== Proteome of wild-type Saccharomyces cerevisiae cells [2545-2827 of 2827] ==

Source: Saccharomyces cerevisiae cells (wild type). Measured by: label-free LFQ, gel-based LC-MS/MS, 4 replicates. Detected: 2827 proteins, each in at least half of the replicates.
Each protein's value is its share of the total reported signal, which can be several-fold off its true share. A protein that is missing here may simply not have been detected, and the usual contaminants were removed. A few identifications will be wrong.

- RKM2 [Q03942] — 5.2 ppm
- TOF2 [Q02208] — 5.2 ppm, seen in 3 of 4
- MBA1 [P38300] — 5.2 ppm
- SNF12 [P53628] — 5.2 ppm
- NAR1 [P23503] — 5.2 ppm
- BCS1 [P32839] — 5.2 ppm
- BEM3 [P32873] — 5.1 ppm, seen in 3 of 4
- IOC2 [Q12072] — 5.1 ppm
- NQM1 [P53228] — 5.1 ppm, seen in 3 of 4
- SML1 [Q04964] — 5.1 ppm
- EXO84 [P38261] — 5.1 ppm
- MRPL27 [P36526] — 5.1 ppm, seen in 3 of 4
- CFT2 [Q12102] — 5.1 ppm, seen in 3 of 4
- CDC31 [P06704] — 5.1 ppm, seen in 2 of 4
- NPR1 [P22211] — 5.1 ppm
- SCH9 [P11792] — 5 ppm
- QCR10 [P37299] — 5 ppm, seen in 3 of 4
- RIM20 [Q12033] — 5 ppm, seen in 3 of 4
- ADD37 [Q03233] — 5 ppm
- FHL1 [P39521] — 5 ppm
- ARL3 [Q02804] — 5 ppm
- EGH1 [P40566] — 5 ppm
- PPZ1 [P26570] — 5 ppm, seen in 3 of 4
- RBA50 [Q04418] — 5 ppm
- MRPL6 [P32904] — 5 ppm, seen in 2 of 4
- HSL7 [P38274] — 5 ppm
- STE12 [P13574] — 4.9 ppm
- DCC1 [P25559] — 4.9 ppm
- CFT1 [Q06632] — 4.9 ppm
- PUN1 [Q06991] — 4.9 ppm
- SNF2 [P22082] — 4.9 ppm
- SLH1 [P53327] — 4.9 ppm, seen in 3 of 4
- YLR407W [Q06070] — 4.8 ppm
- CBP3 [P21560] — 4.8 ppm, seen in 2 of 4
- MIC27 [P50945] — 4.7 ppm, seen in 3 of 4
- RGI1 [P40043] — 4.7 ppm
- MRPL9 [P31334] — 4.7 ppm, seen in 3 of 4
- YCS4 [Q06156] — 4.7 ppm
- NBP35 [P52920] — 4.7 ppm, seen in 3 of 4
- PEP5 [P12868] — 4.7 ppm, seen in 3 of 4
- MOD5 [P07884] — 4.7 ppm
- ERG29 [P40207] — 4.6 ppm
- FAL1 [Q12099] — 4.6 ppm
- RPL22B [P56628] — 4.6 ppm, seen in 2 of 4
- NAT3 [Q06504] — 4.6 ppm
- MRPL16 [P38064] — 4.6 ppm
- CTR86 [P25355] — 4.6 ppm, seen in 3 of 4
- LAC1 [P28496] — 4.6 ppm
- BIK1 [P11709] — 4.6 ppm
- MET8 [P15807] — 4.6 ppm
- YCR087C-A [P37263] — 4.6 ppm
- ADR1 [P07248] — 4.6 ppm
- MRPL33 [P20084] — 4.5 ppm, seen in 2 of 4
- TOM22 [P49334] — 4.5 ppm
- PRP28 [P23394] — 4.5 ppm
- IES3 [Q12345] — 4.5 ppm, seen in 3 of 4
- BOI1 [P38041] — 4.5 ppm
- CAF40 [P53829] — 4.5 ppm
- PSF3 [Q12146] — 4.4 ppm
- SBE22 [P38814] — 4.4 ppm
- POP2 [P39008] — 4.4 ppm
- SRP102 [P36057] — 4.4 ppm, seen in 2 of 4
- TRS130 [Q03660] — 4.4 ppm
- APL3 [P38065] — 4.4 ppm
- TAH11 [P47112] — 4.3 ppm, seen in 2 of 4
- RMD8 [P43620] — 4.3 ppm, seen in 3 of 4
- SEC15 [P22224] — 4.3 ppm, seen in 2 of 4
- SKG1 [P36169] — 4.3 ppm, seen in 3 of 4
- CTK2 [P46962] — 4.3 ppm
- CAF4 [P36130] — 4.3 ppm, seen in 3 of 4
- FMP46 [P36141] — 4.2 ppm
- MRPS17 [Q03246] — 4.2 ppm, seen in 2 of 4
- PSK2 [Q08217] — 4.2 ppm
- GID8 [P40208] — 4.2 ppm
- UBP8 [P50102] — 4.2 ppm, seen in 3 of 4
- VPS51 [P36116] — 4.2 ppm
- CWC15 [Q03772] — 4.2 ppm, seen in 3 of 4
- SMC4 [Q12267] — 4.2 ppm, seen in 3 of 4
- ODC1 [Q03028] — 4.2 ppm
- NKP1 [Q12493] — 4.2 ppm
- PBP2 [P38151] — 4.2 ppm
- ASK1 [P35734] — 4.1 ppm
- BUR6 [P40096] — 4.1 ppm, seen in 2 of 4
- FPK1 [P53739] — 4.1 ppm, seen in 3 of 4
- FUI1 [P38196] — 4.1 ppm, seen in 3 of 4
- MSN4 [P33749] — 4.1 ppm
- FZF1 [P32805] — 4.1 ppm
- ADH4 [P10127] — 4.1 ppm, seen in 3 of 4
- YTA6 [P40328] — 4.1 ppm
- TRE2 [Q08693] — 4.1 ppm, seen in 2 of 4
- GID7 [P25569] — 4.1 ppm, seen in 3 of 4
- ATX1 [P38636] — 4.1 ppm, seen in 3 of 4
- TRE1 [Q08919] — 4.1 ppm, seen in 3 of 4
- NAF1 [P53919] — 4 ppm
- RIT1 [P23796] — 4 ppm
- RQT4 [P36119] — 4 ppm
- GPA1 [P08539] — 4 ppm, seen in 3 of 4
- BUD21 [Q08492] — 4 ppm
- ALR1 [Q08269] — 4 ppm, seen in 3 of 4
- MKS1 [P34072] — 4 ppm, seen in 3 of 4
- FMP40 [Q08968] — 4 ppm
- VID30 [P53076] — 4 ppm
- UPC2 [Q12151] — 4 ppm, seen in 2 of 4
- TRR2 [P38816] — 3.9 ppm, seen in 2 of 4
- KIC1 [P38692] — 3.9 ppm
- ATF1 [P40353] — 3.9 ppm
- SMF3 [Q12078] — 3.9 ppm, seen in 2 of 4
- VPS54 [Q12071] — 3.9 ppm
- ACE2 [P21192] — 3.9 ppm
- CSG2 [P35206] — 3.9 ppm, seen in 2 of 4
- NCE103 [P53615] — 3.9 ppm, seen in 3 of 4
- SWP82 [P43554] — 3.8 ppm, seen in 2 of 4
- PRM8/PRM9 [P53174] — 3.8 ppm, seen in 3 of 4
- CUZ1 [P53899] — 3.8 ppm, seen in 2 of 4
- PAL1 [Q05518] — 3.8 ppm
- YTH1 [Q06102] — 3.8 ppm, seen in 2 of 4
- SEA4 [P38164] — 3.8 ppm, seen in 3 of 4
- BUD13 [P46947] — 3.8 ppm, seen in 3 of 4
- TFB4 [Q12004] — 3.8 ppm, seen in 2 of 4
- CBP2 [P03874] — 3.7 ppm
- DBF2 [P22204] — 3.7 ppm, seen in 2 of 4
- DML1 [Q03652] — 3.7 ppm
- CHS6 [P40955] — 3.7 ppm
- MMS21 [P38632] — 3.7 ppm, seen in 3 of 4
- IVY1 [Q04934] — 3.7 ppm
- YDR248C [Q03786] — 3.6 ppm, seen in 2 of 4
- COG1 [P53079] — 3.6 ppm
- NVJ1 [P38881] — 3.6 ppm, seen in 2 of 4
- QDR2 [P40474] — 3.6 ppm
- TFC3 [P34111] — 3.6 ppm, seen in 3 of 4
- DUF1 [Q99247] — 3.6 ppm, seen in 3 of 4
- ISU1 [Q03020] — 3.6 ppm, seen in 2 of 4
- GPA2 [P10823] — 3.5 ppm, seen in 3 of 4
- BRE2 [P43132] — 3.5 ppm, seen in 3 of 4
- TCM62 [P38228] — 3.5 ppm
- PRI2 [P20457] — 3.5 ppm
- FAR11 [P53917] — 3.5 ppm, seen in 3 of 4
- EFM2 [P38347] — 3.5 ppm, seen in 3 of 4
- RAD26 [P40352] — 3.5 ppm
- YML020W [Q03722] — 3.5 ppm, seen in 2 of 4
- BER1 [Q06688] — 3.4 ppm
- MRPL4 [P36517] — 3.4 ppm, seen in 2 of 4
- YBR085C-A [O43137] — 3.4 ppm, seen in 3 of 4
- YAE1 [P47118] — 3.4 ppm
- TLG1 [Q03322] — 3.4 ppm, seen in 2 of 4
- SEC6 [P32844] — 3.3 ppm
- CMR1 [Q12510] — 3.3 ppm, seen in 2 of 4
- MRPL38 [P35996] — 3.3 ppm, seen in 2 of 4
- RIO1 [Q12196] — 3.3 ppm
- ESC1 [Q03661] — 3.3 ppm, seen in 3 of 4
- THI6 [P41835] — 3.3 ppm, seen in 2 of 4
- MAM3 [Q12296] — 3.2 ppm
- ADA2 [Q02336] — 3.2 ppm
- RSA3 [Q05942] — 3.2 ppm, seen in 3 of 4
- YBL081W [P38180] — 3.2 ppm, seen in 3 of 4
- TRS85 [P46944] — 3.2 ppm, seen in 3 of 4
- LSM12 [P38828] — 3.2 ppm, seen in 2 of 4
- TIM21 [P53220] — 3.2 ppm, seen in 2 of 4
- ULS1 [Q08562] — 3.2 ppm, seen in 3 of 4
- SGF73 [P53165] — 3.1 ppm
- YER152C [P10356] — 3.1 ppm, seen in 2 of 4
- DMA2 [P53924] — 3.1 ppm, seen in 3 of 4
- YCH1 [P42937] — 3.1 ppm, seen in 2 of 4
- SLM1 [P40485] — 3.1 ppm, seen in 3 of 4
- MAK11 [P20484] — 3.1 ppm, seen in 2 of 4
- RHB1 [P25378] — 3.1 ppm
- CIT2 [P08679] — 3.1 ppm
- PTC4 [P38089] — 3.1 ppm, seen in 3 of 4
- YML096W [Q04489] — 3 ppm, seen in 2 of 4
- DNF1 [P32660] — 3 ppm, seen in 2 of 4
- TCO89 [Q08921] — 3 ppm, seen in 2 of 4
- CNE1 [P27825] — 3 ppm, seen in 2 of 4
- SNX4 [P47057] — 3 ppm, seen in 2 of 4
- YDL085C-A [Q3E7B7] — 3 ppm
- FAB1 [P34756] — 2.9 ppm
- ALE1 [Q08548] — 2.9 ppm, seen in 2 of 4
- BUD4 [P47136] — 2.9 ppm
- SAC7 [P17121] — 2.9 ppm, seen in 2 of 4
- HMI1 [Q12039] — 2.9 ppm, seen in 3 of 4
- DGK1 [Q12382] — 2.9 ppm
- YND1 [P40009] — 2.9 ppm
- NRP1 [P32770] — 2.9 ppm, seen in 2 of 4
- RML2 [P32611] — 2.9 ppm, seen in 3 of 4
- OST6 [Q03723] — 2.8 ppm, seen in 2 of 4
- RNH1 [Q04740] — 2.8 ppm, seen in 3 of 4
- COX9 [P07255] — 2.8 ppm, seen in 2 of 4
- STU1 [P38198] — 2.8 ppm, seen in 3 of 4
- YBR238C [P38330] — 2.8 ppm, seen in 2 of 4
- COG7 [P53195] — 2.7 ppm
- FKH2 [P41813] — 2.7 ppm, seen in 2 of 4
- CYT1 [P07143] — 2.7 ppm, seen in 2 of 4
- POL32 [P47110] — 2.7 ppm
- FUS3 [P16892] — 2.6 ppm, seen in 2 of 4
- RRP36 [Q12481] — 2.6 ppm, seen in 2 of 4
- MRPL39 [P36533] — 2.6 ppm, seen in 2 of 4
- COG2 [P53271] — 2.6 ppm, seen in 3 of 4
- HDA2 [Q06629] — 2.5 ppm, seen in 2 of 4
- PRP45 [P28004] — 2.5 ppm
- YOR1 [P53049] — 2.5 ppm, seen in 2 of 4
- MEF2 [P39677] — 2.5 ppm
- SPC42 [P36094] — 2.4 ppm
- YMR1 [P47147] — 2.4 ppm, seen in 2 of 4
- IDS2 [P46958] — 2.4 ppm, seen in 2 of 4
- HAL9 [Q12180] — 2.3 ppm, seen in 2 of 4
- TFC6 [Q06339] — 2.3 ppm
- YGR127W [P53275] — 2.3 ppm, seen in 3 of 4
- ALG7 [P07286] — 2.3 ppm, seen in 2 of 4
- FAU1 [P40099] — 2.3 ppm, seen in 2 of 4
- YHR202W [P38887] — 2.2 ppm
- YCK3 [P39962] — 2.2 ppm, seen in 2 of 4
- ORM2 [Q06144] — 2.2 ppm, seen in 2 of 4
- SNU71 [P53207] — 2.2 ppm
- NUF2 [P33895] — 2.2 ppm, seen in 3 of 4
- TAZ1 [Q06510] — 2.2 ppm, seen in 2 of 4
- MSF1 [P08425] — 2.1 ppm, seen in 2 of 4
- SLD5 [Q03406] — 2.1 ppm, seen in 2 of 4
- ATE1 [P16639] — 2.1 ppm, seen in 2 of 4
- VHR1 [P40522] — 2 ppm
- VAM6 [Q07468] — 2 ppm
- UFE1 [P41834] — 2 ppm, seen in 2 of 4
- CPR8 [P53728] — 2 ppm, seen in 3 of 4
- NAM8 [Q00539] — 2 ppm, seen in 2 of 4
- LAG2 [Q92325] — 1.9 ppm, seen in 2 of 4
- MUP1 [P50276] — 1.9 ppm, seen in 2 of 4
- DAD3 [P69850] — 1.9 ppm, seen in 3 of 4
- RKM3 [P38222] — 1.9 ppm, seen in 2 of 4
- CDC43 [P18898] — 1.9 ppm, seen in 2 of 4
- YKL091C [P33324] — 1.9 ppm, seen in 2 of 4
- YVC1 [Q12324] — 1.9 ppm, seen in 2 of 4
- MRPL51 [Q06090] — 1.8 ppm, seen in 2 of 4
- BUD7 [Q08754] — 1.8 ppm, seen in 2 of 4
- FYV8 [P46949] — 1.8 ppm, seen in 3 of 4
- RTN2 [Q12443] — 1.8 ppm, seen in 2 of 4
- SPC97 [P38863] — 1.8 ppm, seen in 3 of 4
- STP3 [Q05937] — 1.8 ppm, seen in 2 of 4
- CTK3 [P46963] — 1.8 ppm
- NGR1 [P32831] — 1.8 ppm, seen in 2 of 4
- SEG1 [Q04279] — 1.8 ppm, seen in 2 of 4
- CDC25 [P04821] — 1.8 ppm, seen in 2 of 4
- TSA2 [Q04120] — 1.7 ppm, seen in 2 of 4
- BRN1 [P38170] — 1.7 ppm, seen in 2 of 4
- ALY1 [P36117] — 1.7 ppm, seen in 3 of 4
- RAD7 [P06779] — 1.6 ppm, seen in 2 of 4
- LCB3 [P47013] — 1.6 ppm, seen in 2 of 4
- PHO89 [P38361] — 1.6 ppm, seen in 2 of 4
- CIN1 [P40987] — 1.6 ppm, seen in 2 of 4
- TGL5 [Q12043] — 1.6 ppm, seen in 2 of 4
- RER2 [P35196] — 1.6 ppm, seen in 2 of 4
- GDH3 [P39708] — 1.6 ppm, seen in 2 of 4
- NUR1 [Q12066] — 1.6 ppm, seen in 2 of 4
- MSK1 [P32048] — 1.5 ppm, seen in 3 of 4
- ECM38 [Q05902] — 1.5 ppm, seen in 2 of 4
- SPC24 [Q04477] — 1.5 ppm, seen in 2 of 4
- YCG1 [Q06680] — 1.5 ppm, seen in 3 of 4
- UBC6 [P33296] — 1.5 ppm, seen in 2 of 4
- PRP3 [Q03338] — 1.5 ppm, seen in 2 of 4
- RAS1 [P01119] — 1.5 ppm, seen in 2 of 4
- POP6 [P53218] — 1.4 ppm, seen in 2 of 4
- HSV2 [P50079] — 1.4 ppm, seen in 2 of 4
- YHC1 [Q05900] — 1.4 ppm, seen in 2 of 4
- ECM9 [Q02202] — 1.4 ppm, seen in 2 of 4
- COQ4 [O13525] — 1.3 ppm, seen in 2 of 4
- MSN2 [P33748] — 1.3 ppm, seen in 2 of 4
- SSU72 [P53538] — 1.3 ppm, seen in 2 of 4
- SWI6 [P09959] — 1.2 ppm, seen in 2 of 4
- HDA3 [Q06623] — 1.2 ppm, seen in 2 of 4
- CTF18 [P49956] — 1.2 ppm, seen in 2 of 4
- DUN1 [P39009] — 1.1 ppm, seen in 2 of 4
- ACK1 [Q07622] — 1.1 ppm, seen in 3 of 4
- YPR089W [O13585] — 1.1 ppm, seen in 2 of 4
- CTP1 [P38152] — 1.1 ppm, seen in 2 of 4
- ARP1 [P38696] — 1.1 ppm, seen in 2 of 4
- CWC21 [Q03375] — 1.1 ppm
- SDH5 [Q08230] — 1 ppm, seen in 2 of 4
- PDR1 [P12383] — 0.9 ppm, seen in 2 of 4
- SQS1 [P53866] — 0.88 ppm, seen in 2 of 4
- JLP2 [P40206] — 0.87 ppm, seen in 2 of 4
- SSK1 [Q07084] — 0.85 ppm, seen in 2 of 4
- PRP46 [Q12417] — 0.82 ppm, seen in 2 of 4
- TRM12 [Q04235] — 0.81 ppm, seen in 2 of 4
- VPS41 [P38959] — 0.72 ppm, seen in 2 of 4
- YAP1802 [P53309] — 0.71 ppm, seen in 2 of 4
- HIR1 [P32479] — 0.63 ppm, seen in 2 of 4